Danio rerio myoz2b Myozenin 2b

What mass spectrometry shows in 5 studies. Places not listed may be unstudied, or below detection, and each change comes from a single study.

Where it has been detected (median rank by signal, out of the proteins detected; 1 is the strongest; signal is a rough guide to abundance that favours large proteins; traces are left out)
atrium: rank 200 of 5300 (1 study)
ventricle: rank 200 of 5000 (1 study)
heart: rank 210 of 1200 (1 study)
heart ventricle: rank 170 of 440 (1 study)
heart atrium: rank 350 of 830 (1 study)
larval trunk: rank 1400 of 5700 (1 study)